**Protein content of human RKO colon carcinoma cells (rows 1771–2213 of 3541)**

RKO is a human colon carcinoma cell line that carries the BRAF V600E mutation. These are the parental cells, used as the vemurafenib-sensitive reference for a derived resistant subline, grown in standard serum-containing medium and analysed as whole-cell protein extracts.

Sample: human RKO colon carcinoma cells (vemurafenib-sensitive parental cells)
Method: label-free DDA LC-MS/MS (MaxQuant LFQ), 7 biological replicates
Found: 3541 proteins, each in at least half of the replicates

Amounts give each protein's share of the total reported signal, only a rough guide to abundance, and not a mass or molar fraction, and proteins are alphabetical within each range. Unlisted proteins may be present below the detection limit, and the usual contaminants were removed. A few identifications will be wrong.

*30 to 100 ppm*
AARS2 (Alanine--tRNA ligase, mitochondrial) [Q5JTZ9]; ABCA13 (ATP-binding cassette sub-family A member 13) [Q86UQ4]; ABCB7 (Iron-sulfur clusters transporter ABCB7, mitochondrial) [O75027]; ABHD14B (Putative protein-lysine deacylase ABHD14B) [Q96IU4]; ABR (Active breakpoint cluster region-related protein) [Q12979]; ACADSB (Short/branched chain specific acyl-CoA dehydrogenase, mitochondrial) [P45954]; ACOT13 (Acyl-coenzyme A thioesterase 13) [Q9NPJ3]; AFG2A (ATPase family gene 2 protein homolog A) [Q8NB90]; AGFG1 (Arf-GAP domain and FG repeat-containing protein 1) [P52594]; AHCTF1 (Protein ELYS) [Q8WYP5]; AIMP2 (Aminoacyl tRNA synthase complex-interacting multifunctional protein 2) [Q13155]; AKAP1 (A-kinase anchor protein 1, mitochondrial) [Q92667]; AKAP8 (A-kinase anchor protein 8) [O43823]; ALAS1 (5-aminolevulinate synthase, non-specific, mitochondrial) [P13196]; ALDH3A2 (Aldehyde dehydrogenase family 3 member A2) [P51648]; ALDH4A1 (Delta-1-pyrroline-5-carboxylate dehydrogenase, mitochondrial) [P30038]; AMDHD2 (N-acetylglucosamine-6-phosphate deacetylase) [Q9Y303]; ANKFY1 (Rabankyrin-5) [Q9P2R3]; ANKRD13A (Ankyrin repeat domain-containing protein 13A) [Q8IZ07]; ANXA7 (Annexin A7) [P20073]; AP1M1 (AP-1 complex subunit mu-1) [Q9BXS5]; AP2A2 (AP-2 complex subunit alpha-2) [O94973]; AP3B1 (AP-3 complex subunit beta-1) [O00203]; AP3M1 (AP-3 complex subunit mu-1) [Q9Y2T2]; APOBEC3C (DNA dC->dU-editing enzyme APOBEC-3C) [Q9NRW3]; APOOL (MICOS complex subunit MIC27) [Q6UXV4]; APRT (Adenine phosphoribosyltransferase) [P07741]; ARFGAP1 (ADP-ribosylation factor GTPase-activating protein 1) [Q8N6T3]; ARFGAP2 (ADP-ribosylation factor GTPase-activating protein 2) [Q8N6H7]; ARFGEF1 (Brefeldin A-inhibited guanine nucleotide-exchange protein 1) [Q9Y6D6].
ARIH1 (E3 ubiquitin-protein ligase ARIH1) [Q9Y4X5]; ARL1 (ADP-ribosylation factor-like protein 1) [P40616]; ARL6IP5 (PRA1 family protein 3) [O75915]; ARMT1 (Damage-control phosphatase ARMT1) [Q9H993]; ASCC3 (Activating signal cointegrator 1 complex subunit 3) [Q8N3C0]; ASMTL (Probable bifunctional dTTP/UTP pyrophosphatase/methyltransferase protein) [O95671]; ASS1 (Argininosuccinate synthase) [P00966]; ATAD1 (Outer mitochondrial transmembrane helix translocase) [Q8NBU5]; ATF1 (Cyclic AMP-dependent transcription factor ATF-1) [P18846]; ATL2 (Atlastin-2) [Q8NHH9]; ATP13A1 (Endoplasmic reticulum transmembrane helix translocase) [Q9HD20]; ATP1B1 (Sodium/potassium-transporting ATPase subunit beta-1) [P05026]; ATP6V1C1 (V-type proton ATPase subunit C 1) [P21283]; ATP6V1D (V-type proton ATPase subunit D) [Q9Y5K8]; ATP6V1E1 (V-type proton ATPase subunit E 1) [P36543]; ATXN10 (Ataxin-10) [Q9UBB4]; AURKB (Aurora kinase B) [Q96GD4]; BAG2 (BAG family molecular chaperone regulator 2) [O95816]; BCAP29 (B-cell receptor-associated protein 29) [Q9UHQ4]; BCKDHA (2-oxoisovalerate dehydrogenase subunit alpha, mitochondrial) [P12694]; BICD2 (Protein bicaudal D homolog 2) [Q8TD16]; BOLA2 (BolA-like protein 2) [Q9H3K6]; BPNT2 (Golgi-resident adenosine 3',5'-bisphosphate 3'-phosphatase) [Q9NX62]; BRD4 (Bromodomain-containing protein 4) [O60885]; BRI3BP (BRI3-binding protein) [Q8WY22]; BUD23 (18S rRNA (guanine-N(7))-methyltransferase) [O43709]; CA13 (Carbonic anhydrase 13) [Q8N1Q1]; CA2 (Carbonic anhydrase 2) [P00918]; CARS2 (Probable cysteine--tRNA ligase, mitochondrial) [Q9HA77]; CASP6 (Caspase-6) [P55212].
CAVIN1 (Caveolae-associated protein 1) [Q6NZI2]; CBL (E3 ubiquitin-protein ligase CBL) [P22681]; CBX5 (Chromobox protein homolog 5) [P45973]; CCNB1 (G2/mitotic-specific cyclin-B1) [P14635]; CCNH (Cyclin-H) [P51946]; CD81 (CD81 antigen) [P60033]; CDCP1 (CUB domain-containing protein 1) [Q9H5V8]; CDK11B/CDK11A (Cyclin-dependent kinase 11B) [P21127]; CDK12 (Cyclin-dependent kinase 12) [Q9NYV4]; CENPF (Centromere protein F) [P49454]; CENPV (Centromere protein V) [Q7Z7K6]; CERT1 (Ceramide transfer protein) [Q9Y5P4]; CHAF1A (Chromatin assembly factor 1 subunit A) [Q13111]; CHAF1B (Chromatin assembly factor 1 subunit B) [Q13112]; CHCHD2/CHCHD2P9 (Coiled-coil-helix-coiled-coil-helix domain-containing protein 2) [Q9Y6H1]; CHD1 (Chromodomain-helicase-DNA-binding protein 1) [O14646]; CHD1L (Chromodomain-helicase-DNA-binding protein 1-like) [Q86WJ1]; CHLSN (Protein cholesin) [Q9BRJ6]; CHMP2A (Charged multivesicular body protein 2a) [O43633]; CISD1 (CDGSH iron-sulfur domain-containing protein 1) [Q9NZ45]; CISD2 (CDGSH iron-sulfur domain-containing protein 2) [Q8N5K1]; CLIC4 (Chloride intracellular channel protein 4) [Q9Y696]; CLPB (Mitochondrial disaggregase) [Q9H078]; CMAS (N-acylneuraminate cytidylyltransferase) [Q8NFW8]; COASY (Bifunctional coenzyme A synthase) [Q13057]; CRK (Adapter molecule crk) [P46108]; CSNK1E (Casein kinase I isoform epsilon) [P49674]; CTBP2 (C-terminal-binding protein 2) [P56545]; CTSZ (Cathepsin Z) [Q9UBR2]; CWC22 (Pre-mRNA-splicing factor CWC22 homolog) [Q9HCG8].
CWF19L1 (CWF19-like protein 1) [Q69YN2]; CYB5R1 (NADH-cytochrome b5 reductase 1) [Q9UHQ9]; CYC1 (Cytochrome c1, heme protein, mitochondrial) [P08574]; CYP51A1 (Lanosterol 14-alpha demethylase) [Q16850]; DAP3 (Small ribosomal subunit protein mS29) [P51398]; DARS2 (Aspartate--tRNA ligase, mitochondrial) [Q6PI48]; DBT (Lipoamide acyltransferase component of branched-chain alpha-keto acid dehydrogenase complex, mitochondrial) [P11182]; DCAF1 (DDB1- and CUL4-associated factor 1) [Q9Y4B6]; DCTD (Deoxycytidylate deaminase) [P32321]; DCUN1D5 (DCN1-like protein 5) [Q9BTE7]; DDI2 (Protein DDI1 homolog 2) [Q5TDH0]; DDX28 (Probable ATP-dependent RNA helicase DDX28) [Q9NUL7]; DDX49 (Probable ATP-dependent RNA helicase DDX49) [Q9Y6V7]; DDX51 (ATP-dependent RNA helicase DDX51) [Q8N8A6]; DDX52 (Probable ATP-dependent RNA helicase DDX52) [Q9Y2R4]; DERL1 (Derlin-1) [Q9BUN8]; DFFA (DNA fragmentation factor subunit alpha) [O00273]; DIDO1 (Death-inducer obliterator 1) [Q9BTC0]; DLAT (Dihydrolipoyllysine-residue acetyltransferase component of pyruvate dehydrogenase complex, mitochondrial) [P10515]; DNAJC13 (DnaJ homolog subfamily C member 13) [O75165]; DNPH1 (5-hydroxymethyl-dUMP N-hydrolase) [O43598]; DPP9 (Dipeptidyl peptidase 9) [Q86TI2]; DRAP1 (Dr1-associated corepressor) [Q14919]; DRG2 (Developmentally-regulated GTP-binding protein 2) [P55039]; DSG2 (Desmoglein-2) [Q14126]; DSP (Desmoplakin) [P15924]; DTYMK (Thymidylate kinase) [P23919]; DUS3L (tRNA-dihydrouridine(47) synthase [NAD(P)(+)]-like) [Q96G46]; DVL2 (Segment polarity protein dishevelled homolog DVL-2) [O14641]; DYNC1LI2 (Cytoplasmic dynein 1 light intermediate chain 2) [O43237].
EDC3 (Enhancer of mRNA-decapping protein 3) [Q96F86]; EED (Polycomb protein EED) [O75530]; EHD4 (EH domain-containing protein 4) [Q9H223]; EIF2B1 (Translation initiation factor eIF2B subunit alpha) [Q14232]; EIF2B2 (Translation initiation factor eIF2B subunit beta) [P49770]; EIF2B5 (Translation initiation factor eIF2B subunit epsilon) [Q13144]; EIF3J (Eukaryotic translation initiation factor 3 subunit J) [O75822]; ELP2 (Elongator complex protein 2) [Q6IA86]; EMC2 (ER membrane protein complex subunit 2) [Q15006]; EMC7 (Endoplasmic reticulum membrane protein complex subunit 7) [Q9NPA0]; EPHX1 (Epoxide hydrolase 1) [P07099]; ERCC2 (General transcription and DNA repair factor IIH helicase subunit XPD) [P18074]; ESF1 (ESF1 homolog) [Q9H501]; ETFB (Electron transfer flavoprotein subunit beta) [P38117]; ETNK1 (Ethanolamine kinase 1) [Q9HBU6]; EXOC7 (Exocyst complex component 7) [Q9UPT5]; EXOSC1 (Exosome complex component CSL4) [Q9Y3B2]; EXOSC5 (Exosome complex component RRP46) [Q9NQT4]; EXOSC6 (Exosome complex component MTR3) [Q5RKV6]; EXOSC9 (Exosome complex component RRP45) [Q06265]; FAF1 (FAS-associated factor 1) [Q9UNN5]; FAM98A (Protein FAM98A) [Q8NCA5]; FANCI (Fanconi anemia group I protein) [Q9NVI1]; FDFT1 (Squalene synthase) [P37268]; FERMT1 (Fermitin family homolog 1) [Q9BQL6]; FHOD1 (FH1/FH2 domain-containing protein 1) [Q9Y613]; FKBP10 (Peptidyl-prolyl cis-trans isomerase FKBP10) [Q96AY3]; FKBP15 (FK506-binding protein 15) [Q5T1M5]; FLAD1 (FAD synthase) [Q8NFF5]; FLOT2 (Flotillin-2) [Q14254].
FMR1 (Fragile X messenger ribonucleoprotein 1) [Q06787]; FN3K (Fructosamine-3-kinase) [Q9H479]; FPGS (Folylpolyglutamate synthase, mitochondrial) [Q05932]; FRG1 (Protein FRG1) [Q14331]; FUBP1 (Far upstream element-binding protein 1) [Q96AE4]; GAA (Lysosomal alpha-glucosidase) [P10253]; GAK (Cyclin-G-associated kinase) [O14976]; GBF1 (Golgi-specific brefeldin A-resistance guanine nucleotide exchange factor 1) [Q92538]; GCLC (Glutamate--cysteine ligase catalytic subunit) [P48506]; GEMIN4 (Gem-associated protein 4) [P57678]; GIT2 (ARF GTPase-activating protein GIT2) [Q14161]; GLO1 (Lactoylglutathione lyase) [Q04760]; GLYR1 (Cytokine-like nuclear factor N-PAC) [Q49A26]; GMDS (GDP-mannose 4,6 dehydratase) [O60547]; GNA11 (Guanine nucleotide-binding protein subunit alpha-11) [P29992]; GNAQ (Guanine nucleotide-binding protein G(q) subunit alpha) [P50148]; GOLGA1 (Golgin subfamily A member 1) [Q92805]; GORASP2 (Golgi reassembly-stacking protein 2) [Q9H8Y8]; GPHN (Gephyrin) [Q9NQX3]; GPX8 (Probable glutathione peroxidase 8) [Q8TED1]; GRIPAP1 (GRIP1-associated protein 1) [Q4V328]; GSPT2 (Eukaryotic peptide chain release factor GTP-binding subunit ERF3B) [Q8IYD1]; GTF3C1 (General transcription factor 3C polypeptide 1) [Q12789]; GYG1 (Glycogenin-1) [P46976]; HACL1 (2-hydroxyacyl-CoA lyase 1) [Q9UJ83]; HAGH (Hydroxyacylglutathione hydrolase, mitochondrial) [Q16775]; HCCS (Holocytochrome c-type synthase) [P53701]; HIP1R (Huntingtin-interacting protein 1-related protein) [O75146]; HLA-B (HLA class I histocompatibility antigen, B alpha chain) [P01889]; IDE (Insulin-degrading enzyme) [P14735].
IKBKB (Inhibitor of nuclear factor kappa-B kinase subunit beta) [O14920]; ILVBL (2-hydroxyacyl-CoA lyase 2) [A1L0T0]; IMP4 (U3 small nucleolar ribonucleoprotein protein IMP4) [Q96G21]; INF2 (Inverted formin-2) [Q27J81]; JUN (Transcription factor Jun) [P05412]; KCNAB2 (Voltage-gated potassium channel subunit beta-2) [Q13303]; KEAP1 (Kelch-like ECH-associated protein 1) [Q14145]; KIAA1143 (Uncharacterized protein KIAA1143) [Q96AT1]; KIF23 (Kinesin-like protein KIF23) [Q02241]; KIF4A (Chromosome-associated kinesin KIF4A) [O95239]; KIFBP (KIF-binding protein) [Q96EK5]; KIFC1 (Kinesin-like protein KIFC1) [Q9BW19]; KPNA1 (Importin subunit alpha-5) [P52294]; KPNA4 (Importin subunit alpha-3) [O00629]; KRI1 (Protein KRI1 homolog) [Q8N9T8]; KYAT3 (Kynurenine--oxoglutarate transaminase 3) [Q6YP21]; LAMP2 (Lysosome-associated membrane glycoprotein 2) [P13473]; LIG3 (DNA ligase 3) [P49916]; LLGL1 (Lethal(2) giant larvae protein homolog 1) [Q15334]; LLPH (Protein LLP homolog) [Q9BRT6]; LSM12 (Protein LSM12) [Q3MHD2]; MACROH2A2 (Core histone macro-H2A.2) [Q9P0M6]; MAGED2 (Melanoma-associated antigen D2) [Q9UNF1]; MAGT1 (Dolichyl-diphosphooligosaccharide--protein glycosyltransferase subunit MAGT1) [Q9H0U3]; MAP1S (Microtubule-associated protein 1S) [Q66K74]; MAPK13 (Mitogen-activated protein kinase 13) [O15264]; MAPK14 (Mitogen-activated protein kinase 14) [Q16539]; MAPK3 (Mitogen-activated protein kinase 3) [P27361]; MAPKAPK3 (MAP kinase-activated protein kinase 3) [Q16644]; MCCC1 (Methylcrotonoyl-CoA carboxylase subunit alpha, mitochondrial) [Q96RQ3].
MCMBP (Mini-chromosome maintenance complex-binding protein) [Q9BTE3]; MECP2 (Methyl-CpG-binding protein 2) [P51608]; MESD (LRP chaperone MESD) [Q14696]; METTL16 (RNA N(6)-adenosine-methyltransferase METTL16) [Q86W50]; MGST3 (Glutathione S-transferase 3, mitochondrial) [O14880]; MIF (Macrophage migration inhibitory factor) [P14174]; MLKL (Mixed lineage kinase domain-like protein) [Q8NB16]; MPDU1 (Mannose-P-dolichol utilization defect 1 protein) [O75352]; MPG (DNA-3-methyladenine glycosylase) [P29372]; MPHOSPH8 (M-phase phosphoprotein 8) [Q99549]; MRPL1 (Large ribosomal subunit protein uL1m) [Q9BYD6]; MRPL14 (Large ribosomal subunit protein uL14m) [Q6P1L8]; MRPL16 (Large ribosomal subunit protein uL16m) [Q9NX20]; MRPL2 (Large ribosomal subunit protein uL2m) [Q5T653]; MRPL20 (Large ribosomal subunit protein bL20m) [Q9BYC9]; MRPL22 (Large ribosomal subunit protein uL22m) [Q9NWU5]; MRPL24 (Large ribosomal subunit protein uL24m) [Q96A35]; MRPL38 (Large ribosomal subunit protein mL38) [Q96DV4]; MRPL40 (Large ribosomal subunit protein mL40) [Q9NQ50]; MRPL41 (Large ribosomal subunit protein mL41) [Q8IXM3]; MRPL44 (Large ribosomal subunit protein mL44) [Q9H9J2]; MRPS15 (Small ribosomal subunit protein uS15m) [P82914]; MRPS18B (Small ribosomal subunit protein mS40) [Q9Y676]; MRPS26 (Small ribosomal subunit protein mS26) [Q9BYN8]; MRPS35 (Small ribosomal subunit protein mS35) [P82673]; MRPS5 (Small ribosomal subunit protein uS5m) [P82675]; MTO1 (5-taurinomethyluridine-[tRNA] synthase subunit MTO1, mitochondrial) [Q9Y2Z2]; MYADM (Myeloid-associated differentiation marker) [Q96S97]; MYH14 (Myosin-14) [Q7Z406]; MYL6 (Myosin light polypeptide 6) [P60660].
NACC1 (Nucleus accumbens-associated protein 1) [Q96RE7]; NAGK (N-acetyl-D-glucosamine kinase) [Q9UJ70]; NAPRT (Nicotinate phosphoribosyltransferase) [Q6XQN6]; NCBP2 (Nuclear cap-binding protein subunit 2) [P52298]; NCOA5 (Nuclear receptor coactivator 5) [Q9HCD5]; NDC80 (Kinetochore protein NDC80 homolog) [O14777]; NDUFS5 (NADH dehydrogenase [ubiquinone] iron-sulfur protein 5) [O43920]; NDUFS7 (NADH dehydrogenase [ubiquinone] iron-sulfur protein 7, mitochondrial) [O75251]; NELFB (Negative elongation factor B) [Q8WX92]; NEMF (Ribosome quality control complex subunit NEMF) [O60524]; NFIC (Nuclear factor 1 C-type) [P08651]; NFS1 (Cysteine desulfurase) [Q9Y697]; NFXL1 (NF-X1-type zinc finger protein NFXL1) [Q6ZNB6]; NGDN (Neuroguidin) [Q8NEJ9]; NIPSNAP2 (Protein NipSnap homolog 2) [O75323]; NKRF (NF-kappa-B-repressing factor) [O15226]; NMD3 (60S ribosomal export protein NMD3) [Q96D46]; NOP10 (H/ACA ribonucleoprotein complex subunit 3) [Q9NPE3]; NOP53 (Ribosome biogenesis protein NOP53) [Q9NZM5]; NOP9 (Nucleolar protein 9) [Q86U38]; NSDHL (Sterol-4-alpha-carboxylate 3-dehydrogenase, decarboxylating) [Q15738]; NUDT19 (Acyl-coenzyme A diphosphatase NUDT19) [A8MXV4]; NUP43 (Nucleoporin Nup43) [Q8NFH3]; NUSAP1 (Nucleolar and spindle-associated protein 1) [Q9BXS6]; OAS3 (2'-5'-oligoadenylate synthase 3) [Q9Y6K5]; OGFR (Opioid growth factor receptor) [Q9NZT2]; OSGEP (tRNA N6-adenosine threonylcarbamoyltransferase) [Q9NPF4]; OTUD6B (Deubiquitinase OTUD6B) [Q8N6M0]; OXA1L (Mitochondrial inner membrane protein OXA1L) [Q15070]; P3H1 (Prolyl 3-hydroxylase 1) [Q32P28].
PALS2 (Protein PALS2) [Q9NZW5]; PARN (Poly(A)-specific ribonuclease PARN) [O95453]; PARP4 (Protein mono-ADP-ribosyltransferase PARP4) [Q9UKK3]; PAWR (PRKC apoptosis WT1 regulator protein) [Q96IZ0]; PDCD4 (Programmed cell death protein 4) [Q53EL6]; PDLIM5 (PDZ and LIM domain protein 5) [Q96HC4]; PDXDC1 (Pyridoxal-dependent decarboxylase domain-containing protein 1) [Q6P996]; PELO (Protein pelota homolog) [Q9BRX2]; PIP4K2C (Phosphatidylinositol 5-phosphate 4-kinase type-2 gamma) [Q8TBX8]; PLAUR (Urokinase plasminogen activator surface receptor) [Q03405]; PLEK2 (Pleckstrin-2) [Q9NYT0]; PLS1 (Plastin-1) [Q14651]; PNKP (Bifunctional polynucleotide phosphatase/kinase) [Q96T60]; POLR2H (DNA-directed RNA polymerases I, II, and III subunit RPABC3) [P52434]; PON2 (Serum paraoxonase/arylesterase 2) [Q15165]; PPAN (Suppressor of SWI4 1 homolog) [Q9NQ55]; PPCS (Phosphopantothenate--cysteine ligase) [Q9HAB8]; PPHLN1 (Periphilin-1) [Q8NEY8]; PPIH (Peptidyl-prolyl cis-trans isomerase H) [O43447]; PPIL1 (Peptidyl-prolyl cis-trans isomerase-like 1) [Q9Y3C6]; PPP1R7 (Protein phosphatase 1 regulatory subunit 7) [Q15435]; PPP4C (Serine/threonine-protein phosphatase 4 catalytic subunit) [P60510]; PPP6R3 (Serine/threonine-protein phosphatase 6 regulatory subunit 3) [Q5H9R7]; PRKAA1 (5'-AMP-activated protein kinase catalytic subunit alpha-1) [Q13131]; PRKACA/PRKACB (cAMP-dependent protein kinase catalytic subunit alpha) [P17612]; PRKCD (Protein kinase C delta type) [Q05655]; PROCR (Endothelial protein C receptor) [Q9UNN8]; PRPF38A (Pre-mRNA-splicing factor 38A) [Q8NAV1]; PRRC1 (Protein PRRC1) [Q96M27]; PRRC2B (Protein PRRC2B) [Q5JSZ5].
PTGR3 (Prostaglandin reductase 3) [Q8N4Q0]; PURB (Transcriptional regulator protein Pur-beta) [Q96QR8]; PUS1 (Pseudouridylate synthase 1 homolog) [Q9Y606]; PYM1 (Partner of Y14 and mago) [Q9BRP8]; QSOX2 (Sulfhydryl oxidase 2) [Q6ZRP7]; RABEPK (Rab9 effector protein with kelch motifs) [Q7Z6M1]; RAP2C (Ras-related protein Rap-2c) [Q9Y3L5]; RAVER1 (Ribonucleoprotein PTB-binding 1) [Q8IY67]; RBM34 (RNA-binding protein 34) [P42696]; RDH11 (Retinol dehydrogenase 11) [Q8TC12]; REEP5 (Receptor expression-enhancing protein 5) [Q00765]; REPS1 (RalBP1-associated Eps domain-containing protein 1) [Q96D71]; REXO2 (Oligoribonuclease, mitochondrial) [Q9Y3B8]; RFC1 (Replication factor C subunit 1) [P35251]; RHOC (Rho-related GTP-binding protein RhoC) [P08134]; RHOF (Rho-related GTP-binding protein RhoF) [Q9HBH0]; RIDA (2-iminobutanoate/2-iminopropanoate deaminase) [P52758]; RIOX2 (Ribosomal oxygenase 2) [Q8IUF8]; RNF2 (E3 ubiquitin-protein ligase RING2) [Q99496]; RNF20 (E3 ubiquitin-protein ligase BRE1A) [Q5VTR2]; RPAP3 (RNA polymerase II-associated protein 3) [Q9H6T3]; RPL26L1 (Ribosomal protein uL24-like) [Q9UNX3]; RPLP2 (Large ribosomal subunit protein P2) [P05387]; RPP30 (Ribonuclease P protein subunit p30) [P78346]; RPUSD2 (Pseudouridylate synthase RPUSD2) [Q8IZ73]; RRAS2 (Ras-related protein R-Ras2) [P62070]; RRP15 (RRP15-like protein) [Q9Y3B9]; RRP8 (Ribosomal RNA-processing protein 8) [O43159]; RSU1 (Ras suppressor protein 1) [Q15404]; RTN3 (Reticulon-3) [O95197].
S100A11 (Protein S100-A11) [P31949]; S100A6 (Protein S100-A6) [P06703]; SAMHD1 (Deoxynucleoside triphosphate triphosphohydrolase SAMHD1) [Q9Y3Z3]; SARS2 (Serine--tRNA ligase, mitochondrial) [Q9NP81]; SBNO1 (Protein strawberry notch homolog 1) [A3KN83]; SCP2 (Sterol carrier protein 2) [P22307]; SCYL2 (SCY1-like protein 2) [Q6P3W7]; SDAD1 (Protein SDA1 homolog) [Q9NVU7]; SEC11A (Signal peptidase complex catalytic subunit SEC11A) [P67812]; SEC24D (Protein transport protein Sec24D) [O94855]; SEC61B (Protein transport protein Sec61 subunit beta) [P60468]; SEC62 (Translocation protein SEC62) [Q99442]; SENP3 (Sentrin-specific protease 3) [Q9H4L4]; SEPTIN10 (Septin-10) [Q9P0V9]; SEPTIN8 (Septin-8) [Q92599]; SERF2 (Small EDRK-rich factor 2) [P84101]; SERPINB8 (Serpin B8) [P50452]; SFXN3 (Sideroflexin-3) [Q9BWM7]; SH3PXD2B (SH3 and PX domain-containing protein 2B) [A1X283]; SIN3A (Paired amphipathic helix protein Sin3a) [Q96ST3]; SLC25A32 (Solute carrier family 25 member 32) [Q9H2D1]; SLC25A4 (ADP/ATP translocase 1) [P12235]; SLC29A1 (Equilibrative nucleoside transporter 1) [Q99808]; SLTM (SAFB-like transcription modulator) [Q9NWH9]; SMARCD2 (SWI/SNF-related matrix-associated actin-dependent regulator of chromatin subfamily D member 2) [Q92925]; SMN1 (Survival motor neuron protein) [Q16637]; SMYD5 (Protein-lysine N-trimethyltransferase SMYD5) [Q6GMV2]; SORBS3 (Vinexin) [O60504]; SPATS2L (SPATS2-like protein) [Q9NUQ6]; SPIN1 (Spindlin-1) [Q9Y657].
SPTBN2 (Spectrin beta chain, non-erythrocytic 2) [O15020]; SRC (Proto-oncogene tyrosine-protein kinase Src) [P12931]; SRSF4 (Serine/arginine-rich splicing factor 4) [Q08170]; SSR1 (Translocon-associated protein subunit alpha) [P43307]; SSR3 (Translocon-associated protein subunit gamma) [Q9UNL2]; STAT5B (Signal transducer and activator of transcription 5B) [P51692]; STAT6 (Signal transducer and activator of transcription 6) [P42226]; STK10 (Serine/threonine-protein kinase 10) [O94804]; STK4 (Serine/threonine-protein kinase 4) [Q13043]; STRN3 (Striatin-3) [Q13033]; SUGP2 (SURP and G-patch domain-containing protein 2) [Q8IX01]; SURF2 (Surfeit locus protein 2) [Q15527]; SUZ12 (Polycomb protein SUZ12) [Q15022]; TACO1 (Translational activator of cytochrome c oxidase 1) [Q9BSH4]; TAP2 (Antigen peptide transporter 2) [Q03519]; TAPBP (Tapasin) [O15533]; TARS2 (Threonine--tRNA ligase, mitochondrial) [Q9BW92]; TBC1D4 (TBC1 domain family member 4) [O60343]; TBK1 (Serine/threonine-protein kinase TBK1) [Q9UHD2]; TCAF1 (TRPM8 channel-associated factor 1) [Q9Y4C2]; TFB2M (Dimethyladenosine transferase 2, mitochondrial) [Q9H5Q4]; TFIP11 (Tuftelin-interacting protein 11) [Q9UBB9]; THUMPD3 (tRNA (guanine(6)-N(2))-methyltransferase THUMP3) [Q9BV44]; TK1 (Thymidine kinase, cytosolic) [P04183]; TM9SF2 (Transmembrane 9 superfamily member 2) [Q99805]; TMA16 (Translation machinery-associated protein 16) [Q96EY4]; TMCO1 (Calcium load-activated calcium channel) [Q9UM00]; TMEM263 (Transmembrane protein 263) [Q8WUH6]; TMEM41B (Transmembrane protein 41B) [Q5BJD5]; TNKS1BP1 (182 kDa tankyrase-1-binding protein) [Q9C0C2].
TOE1 (Target of EGR1 protein 1) [Q96GM8]; TOR1A (Torsin-1A) [O14656]; TP53BP1 (TP53-binding protein 1) [Q12888]; TPM2 (Tropomyosin beta chain) [P07951]; TRIM33 (E3 ubiquitin-protein ligase TRIM33) [Q9UPN9]; TRIM56 (E3 ubiquitin-protein ligase TRIM56) [Q9BRZ2]; TRMT1L (tRNA (guanine(27)-N(2))-dimethyltransferase) [Q7Z2T5]; TRMT61A (tRNA (adenine(58)-N(1))-methyltransferase catalytic subunit TRMT61A) [Q96FX7]; TRRAP (Transformation/transcription domain-associated protein) [Q9Y4A5]; TSNAX (Translin-associated protein X) [Q99598]; TTC4 (Tetratricopeptide repeat protein 4) [O95801]; TUBB3 (Tubulin beta-3 chain) [Q13509]; TXNDC17 (Thioredoxin domain-containing protein 17) [Q9BRA2]; TXNRD2 (Thioredoxin reductase 2, mitochondrial) [Q9NNW7]; UAP1L1 (UDP-N-acetylhexosamine pyrophosphorylase-like protein 1) [Q3KQV9]; UBA5 (Ubiquitin-like modifier-activating enzyme 5) [Q9GZZ9]; UBE2E1 (Ubiquitin-conjugating enzyme E2 E1) [P51965]; UBE2N/UBE2NL (Ubiquitin-conjugating enzyme E2 N) [P61088]; UBE2V1 (Ubiquitin-conjugating enzyme E2 variant 1) [Q13404]; UBE2Z (Ubiquitin-conjugating enzyme E2 Z) [Q9H832]; UBE3C (Ubiquitin-protein ligase E3C) [Q15386]; UBE4A (Ubiquitin conjugation factor E4 A) [Q14139]; UBR7 (Putative E3 ubiquitin-protein ligase UBR7) [Q8N806]; UGCG (Ceramide glucosyltransferase) [Q16739]; UPF2 (Regulator of nonsense transcripts 2) [Q9HAU5]; UQCRQ (Cytochrome b-c1 complex subunit 8) [O14949]; URB1 (Nucleolar pre-ribosomal-associated protein 1) [O60287]; URB2 (Unhealthy ribosome biogenesis protein 2 homolog) [Q14146]; UROD (Uroporphyrinogen decarboxylase) [P06132]; USP15 (Ubiquitin carboxyl-terminal hydrolase 15) [Q9Y4E8].
USP24 (Ubiquitin carboxyl-terminal hydrolase 24) [Q9UPU5]; USP36 (Ubiquitin carboxyl-terminal hydrolase 36) [Q9P275]; UTP25 (U3 small nucleolar RNA-associated protein 25 homolog) [Q68CQ4]; UTP3 (Something about silencing protein 10) [Q9NQZ2]; VAPB (Vesicle-associated membrane protein-associated protein B/C) [O95292]; VPS13C (Intermembrane lipid transfer protein VPS13C) [Q709C8]; WASF2 (Actin-binding protein WASF2) [Q9Y6W5]; WBP2 (WW domain-binding protein 2) [Q969T9]; WDR33 (pre-mRNA 3' end processing protein WDR33) [Q9C0J8]; WDR74 (WD repeat-containing protein 74) [Q6RFH5]; WDR77 (Methylosome protein WDR77) [Q9BQA1]; WRNIP1 (ATPase WRNIP1) [Q96S55]; XPOT (Exportin-T) [O43592]; YKT6 (Synaptobrevin homolog YKT6) [O15498]; YLPM1 (YLP motif-containing protein 1) [P49750]; YME1L1 (ATP-dependent zinc metalloprotease YME1L1) [Q96TA2]; ZBTB21 (Zinc finger and BTB domain-containing protein 21) [Q9ULJ3]; ZC3H11A (Zinc finger CCCH domain-containing protein 11A) [O75152]; ZC3H4 (Zinc finger CCCH domain-containing protein 4) [Q9UPT8]; ZC3HAV1L (Zinc finger CCCH-type antiviral protein 1-like) [Q96H79]; ZNF320 (Zinc finger protein 320) [A2RRD8]; ZW10 (Centromere/kinetochore protein zw10 homolog) [O43264]; ZYX (Zyxin) [Q15942].